## A0A131Y447 – putative profilin binds actin monomers, Ixodes ricinus

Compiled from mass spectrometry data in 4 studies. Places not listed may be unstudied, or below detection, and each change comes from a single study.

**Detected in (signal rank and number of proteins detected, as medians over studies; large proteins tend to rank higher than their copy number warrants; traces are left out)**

- hemocytes; no. 58 of 220 (1 study)
- midgut; no. 160 of 430 (3 studies, 95 to 190)

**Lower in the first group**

- 1 day of feeding vs unfed, in midgut of adult female Ixodes ricinus ticks: 1.9-fold (n=3)
- 3 days of feeding vs unfed, in midgut of adult female Ixodes ricinus ticks: 4.1-fold (n=3)
- 5 days of feeding vs unfed, in midgut of adult female Ixodes ricinus ticks: 2.4-fold (n=3)
- 4 days after detachment vs unfed, in midgut of adult female Ixodes ricinus ticks: 5.1-fold (n=3); this study has 2 more such comparisons